RhoGEF3 (Rho guanine nucleotide exchange factor 3, isoform L), Drosophila melanogaster [M9PBG8]

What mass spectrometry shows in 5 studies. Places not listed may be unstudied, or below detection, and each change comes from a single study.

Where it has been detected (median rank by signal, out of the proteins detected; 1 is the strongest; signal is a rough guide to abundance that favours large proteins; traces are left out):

  testis  no. 2400 of 5700 (1 study)
  prepupa  no. 3100 of 6900 (1 study)
  head  no. 3000 of 5800 (2 studies, 2400 to 3600)
  larva  no. 2800 of 5000 (1 study)

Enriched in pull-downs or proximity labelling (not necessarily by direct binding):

  anti-BRP immunoprecipitation vs IgG control [immunoprecipitates from synaptosome preparations of adult Drosophila melanogaster heads]: 57× (n=4)